## CL 17:1_18:2_18:2_18:2

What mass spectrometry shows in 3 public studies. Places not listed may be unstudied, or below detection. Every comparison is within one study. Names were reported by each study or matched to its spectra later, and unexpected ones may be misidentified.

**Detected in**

• liver (Mus musculus): 2 studies
• kidney (Mus musculus): 1 study
• bone marrow-derived macrophages (Mus musculus): 1 study

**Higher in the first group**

• bone marrow-derived macrophages from mice; LPS plus IFNγ vs untreated: 20-fold (n=4)

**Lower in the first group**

• liver of chow-fed mice; hepatocyte-specific Fitm2 knockout vs floxed control: 3.1-fold (n=5)